Title: Rattus norvegicus Nol11 (Nucleolar protein 11)

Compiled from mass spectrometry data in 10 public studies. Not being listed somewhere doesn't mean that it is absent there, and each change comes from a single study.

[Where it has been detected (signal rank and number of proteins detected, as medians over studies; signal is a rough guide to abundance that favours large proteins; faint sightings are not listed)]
  heart primordium; #1800 of 7200 (1 study)
  R28 cells; #1500 of 4200 (1 study)
  primitive heart tube; #2600 of 7100 (1 study)
  RCS cells; #1800 of 3400 (1 study)
  INS-1 cells; #3000 of 5000 (1 study)
  Sertoli cells; #2900 of 4400 (1 study)
  bone marrow mesenchymal stromal cells; #4500 of 7300 (1 study)
  NR8383 cells; #4100 of 6000 (1 study)
  INS-1E cells; #5300 of 10000 (1 study)

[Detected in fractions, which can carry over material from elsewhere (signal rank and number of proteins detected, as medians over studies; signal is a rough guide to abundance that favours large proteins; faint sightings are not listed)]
  INS-1E cells, nucleus; #2600 of 9300 (1 study)

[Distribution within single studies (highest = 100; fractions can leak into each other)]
  fractions of INS-1E cells: nucleus 100, membranes 30, whole 27, cytoplasm 17

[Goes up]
  bile acid diet (1% w/w, 10 days) vs control diet [colonic epithelial cells isolated from male Wistar Munich rats]: 1.3x (n=5)
  Tbx18 transduction vs GFP transduction [neonatal rat ventricular myocytes in culture]: 1.4x (n=5)

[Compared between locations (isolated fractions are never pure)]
  cytoplasm vs total lysate [Rattus norvegicus INS-1E cells]: 1.9x lower (n=3)
  nucleus vs total lysate [Rattus norvegicus INS-1E cells]: 3.5x higher (n=3)